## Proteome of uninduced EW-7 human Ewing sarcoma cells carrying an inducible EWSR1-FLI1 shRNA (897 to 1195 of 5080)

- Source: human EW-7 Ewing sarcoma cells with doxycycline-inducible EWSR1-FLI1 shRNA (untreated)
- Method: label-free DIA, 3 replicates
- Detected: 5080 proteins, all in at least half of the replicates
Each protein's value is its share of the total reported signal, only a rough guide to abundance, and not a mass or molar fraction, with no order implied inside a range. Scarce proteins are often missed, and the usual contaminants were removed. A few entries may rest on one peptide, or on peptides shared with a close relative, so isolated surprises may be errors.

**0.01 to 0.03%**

| symbol | protein |
| --- | --- |
| ACAA2 | 3-ketoacyl-CoA thiolase, mitochondrial |
| ACAT2 | Acetyl-CoA acetyltransferase, cytosolic |
| ACTL6A | Actin-like protein 6A |
| ADK | Adenosine kinase |
| ADNP | Activity-dependent neuroprotector homeobox protein |
| AFAP1 | Actin filament-associated protein 1 |
| AFDN | Afadin |
| AKR1B1 | Aldo-keto reductase family 1 member B1 |
| ALDH16A1 | Aldehyde dehydrogenase family 16 member A1 |
| ANP32A | Acidic leucine-rich nuclear phosphoprotein 32 family member A |
| ANXA6 | Annexin A6 |
| ANXA7 | Annexin A7 |
| AP2A2 | AP-2 complex subunit alpha-2 |
| AP2M1 | AP-2 complex subunit mu |
| APOE | Apolipoprotein E |
| APOOL | MICOS complex subunit MIC27 |
| AQR | RNA helicase aquarius |
| ARFGAP2 | ADP-ribosylation factor GTPase-activating protein 2 |
| ARHGAP1 | Rho GTPase-activating protein 1 |
| ARHGEF1 | Rho guanine nucleotide exchange factor 1 |
| ARHGEF2 | Rho guanine nucleotide exchange factor 2 |
| ARID1A | AT-rich interactive domain-containing protein 1A |
| ARPC4 | Actin-related protein 2/3 complex subunit 4 |
| ASAP2 | Arf-GAP with SH3 domain, ANK repeat and PH domain-containing protein 2 |
| ASCC2 | Activating signal cointegrator 1 complex subunit 2 |
| ASCC3 | Activating signal cointegrator 1 complex subunit 3 |
| ATAD3A | ATPase family AAA domain-containing protein 3A |
| ATP11C | Phospholipid-transporting ATPase IG |
| ATP13A1 | Endoplasmic reticulum transmembrane helix translocase |
| ATP1B3 | Sodium/potassium-transporting ATPase subunit beta-3 |
| ATP5MF | ATP synthase F(0) complex subunit f, mitochondrial |
| ATP5MG | ATP synthase F(0) complex subunit g, mitochondrial |
| ATP5PB | ATP synthase peripheral stalk subunit b, mitochondrial |
| ATP6V1C1 | V-type proton ATPase subunit C 1 |
| BBS9 | Protein PTHB1 |
| BLMH | Bleomycin hydrolase |
| BLVRB | Flavin reductase (NADPH) |
| BOD1L1 | Biorientation of chromosomes in cell division protein 1-like 1 |
| BPNT1 | 3'(2'),5'-bisphosphate nucleotidase 1 |
| BSG | Basigin |
| BTF3L4 | Transcription factor BTF3 homolog 4 |
| C3 | Complement C3 |
| CAMSAP2 | Calmodulin-regulated spectrin-associated protein 2 |
| CAPNS1 | Calpain small subunit 1 |
| CAPZA2 | F-actin-capping protein subunit alpha-2 |
| CBX5 | Chromobox protein homolog 5 |
| CCAR1 | Cell division cycle and apoptosis regulator protein 1 |
| CIRBP | Cold-inducible RNA-binding protein |
| CLPTM1 | Putative lipid scramblase CLPTM1 |
| CLUH | Clustered mitochondria protein homolog |
| COMT | Catechol O-methyltransferase |
| COPE | Coatomer subunit epsilon |
| COPS4 | COP9 signalosome complex subunit 4 |
| CORO1C | Coronin-1C |
| CPSF7 | Cleavage and polyadenylation specificity factor subunit 7 |
| CPT1A | Carnitine O-palmitoyltransferase 1, liver isoform |
| CRKL | Crk-like protein |
| CSNK2B | Casein kinase II subunit beta |
| CTBP1 | C-terminal-binding protein 1 |
| CTNNB1 | Catenin beta-1 |
| CUTA | Protein CutA |
| CYB5B | Cytochrome b5 type B |
| CYCS | Cytochrome c |
| CYFIP1 | Cytoplasmic FMR1-interacting protein 1 |
| DAZAP1 | DAZ-associated protein 1 |
| DDX24 | ATP-dependent RNA helicase DDX24 |
| DDX27 | Probable ATP-dependent RNA helicase DDX27 |
| DENND4A | C-myc promoter-binding protein |
| DHX16 | Pre-mRNA-splicing factor ATP-dependent RNA helicase DHX16 |
| DIAPH1 | Protein diaphanous homolog 1 |
| DKC1 | H/ACA ribonucleoprotein complex subunit DKC1 |
| DLAT | Dihydrolipoyllysine-residue acetyltransferase component of pyruvate dehydrogenase complex, mitochondrial |
| DNAJB4 | DnaJ homolog subfamily B member 4 |
| DNAJC9 | DnaJ homolog subfamily C member 9 |
| DNMT1 | DNA (cytosine-5)-methyltransferase 1 |
| DOCK8 | Dedicator of cytokinesis protein 8 |
| DPP3 | Dipeptidyl peptidase 3 |
| DUT | Deoxyuridine 5'-triphosphate nucleotidohydrolase, mitochondrial |
| DYNC1LI1 | Cytoplasmic dynein 1 light intermediate chain 1 |
| DYNLL1 | Dynein light chain 1, cytoplasmic |
| EDC4 | Enhancer of mRNA-decapping protein 4 |
| EHMT2 | Histone-lysine N-methyltransferase EHMT2 |
| EIF2A | Eukaryotic translation initiation factor 2A |
| EIF2S3 | Eukaryotic translation initiation factor 2 subunit 3 |
| EIF4A2 | Eukaryotic initiation factor 4A-II |
| EIF4E | Eukaryotic translation initiation factor 4E |
| EIF5 | Eukaryotic translation initiation factor 5 |
| ELP1 | Elongator complex protein 1 |
| EMC1 | ER membrane protein complex subunit 1 |
| ENOPH1 | Enolase-phosphatase E1 |
| ERLIN2 | Erlin-2 |
| ERP44 | Endoplasmic reticulum resident protein 44 |
| EWSR1 | RNA-binding protein EWS |
| EXOSC10 | Exosome complex component 10 |
| FAM91A1 | Protein FAM91A1 |
| FERMT2 | Fermitin family homolog 2 |
| FKBP1A | Peptidyl-prolyl cis-trans isomerase FKBP1A |
| FTSJ3 | pre-rRNA 2'-O-ribose RNA methyltransferase FTSJ3 |
| FXR1 | RNA-binding protein FXR1 |
| GALK1 | Galactokinase |
| GINS1 | DNA replication complex GINS protein PSF1 |
| GNAI2 | Guanine nucleotide-binding protein G(i) subunit alpha-2 |
| GNL1 | Guanine nucleotide-binding protein-like 1 |
| GNS | N-acetylglucosamine-6-sulfatase |
| GOLGA4 | Golgin subfamily A member 4 |
| GOLGB1 | Golgin subfamily B member 1 |
| GOT1 | Aspartate aminotransferase, cytoplasmic |
| GPD2 | Glycerol-3-phosphate dehydrogenase, mitochondrial |
| GPS1 | COP9 signalosome complex subunit 1 |
| GRWD1 | Glutamate-rich WD repeat-containing protein 1 |
| GSPT1 | Eukaryotic peptide chain release factor GTP-binding subunit ERF3A |
| GSS | Glutathione synthetase |
| GSTM2 | Glutathione S-transferase Mu 2 |
| HACD3 | Very-long-chain (3R)-3-hydroxyacyl-CoA dehydratase 3 |
| HARS1 | Histidine--tRNA ligase, cytoplasmic |
| HDAC2 | Histone deacetylase 2 |
| HMGN1 | Non-histone chromosomal protein HMG-14 |
| HSP90AA4P | Putative heat shock protein HSP 90-alpha A4 |
| HSPA12B | Heat shock 70 kDa protein 12B |
| HTT | Huntingtin |
| IDE | Insulin-degrading enzyme |
| IDH1 | Isocitrate dehydrogenase [NADP] cytoplasmic |
| IFI16 | Gamma-interferon-inducible protein 16 |
| INF2 | Inverted formin-2 |
| ITGB2 | Integrin beta-2 |
| ITPA | Inosine triphosphate pyrophosphatase |
| KALRN | Kalirin |
| KANSL1 | KAT8 regulatory NSL complex subunit 1 |
| KATNAL2 | Katanin p60 ATPase-containing subunit A-like 2 |
| KLC1 | Kinesin light chain 1 |
| KPNA1 | Importin subunit alpha-5 |
| KPNA4 | Importin subunit alpha-3 |
| KPNA6 | Importin subunit alpha-7 |
| LBR | Delta(14)-sterol reductase LBR |
| LRBA | Lipopolysaccharide-responsive and beige-like anchor protein |
| LSM14B | Protein LSM14 homolog B |
| LSS | Lanosterol synthase |
| LUC7L2 | Putative RNA-binding protein Luc7-like 2 |
| LYAR | Cell growth-regulating nucleolar protein |
| MAD2L1 | Mitotic spindle assembly checkpoint protein MAD2A |
| MAN2A1 | Alpha-mannosidase 2 |
| MAN2C1 | Alpha-mannosidase 2C1 |
| MAPK1 | Mitogen-activated protein kinase 1 |
| MARCKSL1 | MARCKS-related protein |
| MAVS | Mitochondrial antiviral-signaling protein |
| MCMBP | Mini-chromosome maintenance complex-binding protein |
| MDC1 | Mediator of DNA damage checkpoint protein 1 |
| MDN1 | Midasin |
| METAP1 | Methionine aminopeptidase 1 |
| MFGE8 | Lactadherin |
| MICOS13 | MICOS complex subunit MIC13 |
| MOV10 | Helicase MOV-10 |
| MRPL45 | Large ribosomal subunit protein mL45 |
| MRTO4 | mRNA turnover protein 4 homolog |
| MYG1 | MYG1 exonuclease |
| MYH14 | Myosin-14 |
| MYOM2 | Myomesin-2 |
| NAP1L4 | Nucleosome assembly protein 1-like 4 |
| NAXE | NAD(P)H-hydrate epimerase |
| NCAPG | Condensin complex subunit 3 |
| NCBP1 | Nuclear cap-binding protein subunit 1 |
| NCKAP1 | Nck-associated protein 1 |
| NCOR2 | Nuclear receptor corepressor 2 |
| NDUFA9 | NADH dehydrogenase [ubiquinone] 1 alpha subcomplex subunit 9, mitochondrial |
| NDUFS3 | NADH dehydrogenase [ubiquinone] iron-sulfur protein 3, mitochondrial |
| NDUFV1 | NADH dehydrogenase [ubiquinone] flavoprotein 1, mitochondrial |
| NEDD4L | E3 ubiquitin-protein ligase NEDD4-like |
| NELFB | Negative elongation factor B |
| NHLRC2 | NHL repeat-containing protein 2 |
| NIT2 | Omega-amidase NIT2 |
| NQO1 | NAD(P)H dehydrogenase [quinone] 1 |
| NSDHL | Sterol-4-alpha-carboxylate 3-dehydrogenase, decarboxylating |
| NUP133 | Nuclear pore complex protein Nup133 |
| NUP155 | Nuclear pore complex protein Nup155 |
| NUP50 | Nuclear pore complex protein Nup50 |
| NUP93 | Nuclear pore complex protein Nup93 |
| NUSAP1 | Nucleolar and spindle-associated protein 1 |
| OGFR | Opioid growth factor receptor |
| OGT | UDP-N-acetylglucosamine--peptide N-acetylglucosaminyltransferase 110 kDa subunit |
| OSBPL8 | Oxysterol-binding protein-related protein 8 |
| OXSR1 | Serine/threonine-protein kinase OSR1 |
| PACSIN2 | Protein kinase C and casein kinase substrate in neurons protein 2 |
| PAFAH1B1 | Platelet-activating factor acetylhydrolase IB subunit beta |
| PAFAH1B2 | Platelet-activating factor acetylhydrolase IB subunit alpha2 |
| PAK2 | Serine/threonine-protein kinase PAK 2 |
| PARD3 | Partitioning defective 3 homolog |
| PC | Pyruvate carboxylase, mitochondrial |
| PCBD1 | Pterin-4-alpha-carbinolamine dehydratase |
| PCBP3 | Poly(rC)-binding protein 3 |
| PDCD4 | Programmed cell death protein 4 |
| PDE12 | 2',5'-phosphodiesterase 12 |
| PDXK | Pyridoxal kinase |
| PELP1 | Proline-, glutamic acid- and leucine-rich protein 1 |
| PES1 | Pescadillo homolog |
| PHYHD1 | Phytanoyl-CoA dioxygenase domain-containing protein 1 |
| PITPNB | Phosphatidylinositol transfer protein beta isoform |
| PLAA | Phospholipase A-2-activating protein |
| PLCD1 | 1-phosphatidylinositol 4,5-bisphosphate phosphodiesterase delta-1 |
| PLIN3 | Perilipin-3 |
| PNN | Pinin |
| POLR2A | DNA-directed RNA polymerase II subunit RPB1 |
| POLR2B | DNA-directed RNA polymerase II subunit RPB2 |
| PPIF | Peptidyl-prolyl cis-trans isomerase F, mitochondrial |
| PPM1B | Protein phosphatase 1B |
| PPP1CB | Serine/threonine-protein phosphatase PP1-beta catalytic subunit |
| PPP1R12A | Protein phosphatase 1 regulatory subunit 12A |
| PPT1 | Palmitoyl-protein thioesterase 1 |
| PRDX5 | Peroxiredoxin-5, mitochondrial |
| PRKAR2A | cAMP-dependent protein kinase type II-alpha regulatory subunit |
| PRPF40A | Pre-mRNA-processing factor 40 homolog A |
| PRRC2A | Protein PRRC2A |
| PRRC2C | Protein PRRC2C |
| PRX | Periaxin |
| PSIP1 | PC4 and SFRS1-interacting protein |
| PSMB3 | Proteasome subunit beta type-3 |
| PSMB7 | Proteasome subunit beta type-7 |
| PSMD14 | 26S proteasome non-ATPase regulatory subunit 14 |
| PSMD6 | 26S proteasome non-ATPase regulatory subunit 6 |
| PSMD7 | 26S proteasome non-ATPase regulatory subunit 7 |
| RAB13 | Ras-related protein Rab-13 |
| RAB14 | Ras-related protein Rab-14 |
| RAB2A | Ras-related protein Rab-2A |
| RAD21 | Double-strand-break repair protein rad21 homolog |
| RAD50 | DNA repair protein RAD50 |
| RANBP2 | E3 SUMO-protein ligase RanBP2 |
| RBBP7 | Histone-binding protein RBBP7 |
| RBM25 | RNA-binding protein 25 |
| RBM3 | RNA-binding protein 3 |
| RDH11 | Retinol dehydrogenase 11 |
| RIF1 | Telomere-associated protein RIF1 |
| RPL34 | Large ribosomal subunit protein eL34 |
| RPS12 | Small ribosomal subunit protein eS12 |
| RRM2 | Ribonucleoside-diphosphate reductase subunit M2 |
| RRP1B | Ribosomal RNA processing protein 1 homolog B |
| SACS | Sacsin |
| SEC13 | Protein SEC13 homolog |
| SEC23A | Protein transport protein Sec23A |
| SEC23B | Protein transport protein Sec23B |
| SEC61G | Protein transport protein Sec61 subunit gamma |
| SEC63 | Translocation protein SEC63 homolog |
| SEL1L | Protein sel-1 homolog 1 |
| SLC1A5 | Neutral amino acid transporter B(0) |
| SLC25A6 | ADP/ATP translocase 3 |
| SLC26A6 | Solute carrier family 26 member 6 |
| SLK | STE20-like serine/threonine-protein kinase |
| SMARCA4 | SWI/SNF-related matrix-associated actin-dependent regulator of chromatin subfamily A member 4 |
| SMARCC1 | SWI/SNF complex subunit SMARCC1 |
| SMU1 | WD40 repeat-containing protein SMU1 |
| SNX18 | Sorting nexin-18 |
| SON | Protein SON |
| SPAG9 | C-Jun-amino-terminal kinase-interacting protein 4 |
| SRCAP | Helicase SRCAP |
| SRP14 | Signal recognition particle 14 kDa protein |
| SRSF2 | Serine/arginine-rich splicing factor 2 |
| SRSF6 | Serine/arginine-rich splicing factor 6 |
| STAT1 | Signal transducer and activator of transcription 1-alpha/beta |
| STAT6 | Signal transducer and activator of transcription 6 |
| STT3A | Dolichyl-diphosphooligosaccharide--protein glycosyltransferase subunit STT3A |
| SUPT5H | Transcription elongation factor SPT5 |
| TBCB | Tubulin-folding cofactor B |
| TBRG4 | FAST kinase domain-containing protein 4 |
| TCEA1 | Transcription elongation factor A protein 1 |
| TCERG1 | Transcription elongation regulator 1 |
| TCOF1 | Treacle protein |
| TFG | Protein TFG |
| TGFBI | Transforming growth factor-beta-induced protein ig-h3 |
| THOC2 | THO complex subunit 2 |
| THOP1 | Thimet oligopeptidase |
| TJP2 | Tight junction protein 2 |
| TM9SF3 | Transmembrane 9 superfamily member 3 |
| TMED10 | Transmembrane emp24 domain-containing protein 10 |
| TMEM63A | Mechanosensitive cation channel TMEM63A |
| TMX1 | Thioredoxin-related transmembrane protein 1 |
| TMX4 | Thioredoxin-related transmembrane protein 4 |
| TOMM22 | Mitochondrial import receptor subunit TOM22 homolog |
| TOMM70 | Mitochondrial import receptor subunit TOM70 |
| TOP2B | DNA topoisomerase 2-beta |
| TP53BP1 | TP53-binding protein 1 |
| TPM4 | Tropomyosin alpha-4 chain |
| TPP2 | Tripeptidyl-peptidase 2 |
| TRAPPC9 | Trafficking protein particle complex subunit 9 |
| TSR1 | Pre-rRNA-processing protein TSR1 homolog |
| TWF1 | Twinfilin-1 |
| TXNDC5 | Thioredoxin domain-containing protein 5 |
| UBE2I | SUMO-conjugating enzyme UBC9 |
| UBTF | Nucleolar transcription factor 1 |
| UCHL5 | Ubiquitin carboxyl-terminal hydrolase isozyme L5 |
| UMPS | Uridine 5'-monophosphate synthase |
| USP15 | Ubiquitin carboxyl-terminal hydrolase 15 |
| USP39 | Ubiquitin carboxyl-terminal hydrolase 39 |
| VAPB | Vesicle-associated membrane protein-associated protein B/C |
| VPS26A | Vacuolar protein sorting-associated protein 26A |
| WAPL | Wings apart-like protein homolog |
| WDR48 | WD repeat-containing protein 48 |
| WDR77 | Methylosome protein WDR77 |
| XPO5 | Exportin-5 |
| ZC3HAV1 | Zinc finger CCCH-type antiviral protein 1 |
| ZFYVE16 | Zinc finger FYVE domain-containing protein 16 |
| ZNF326 | DBIRD complex subunit ZNF326 |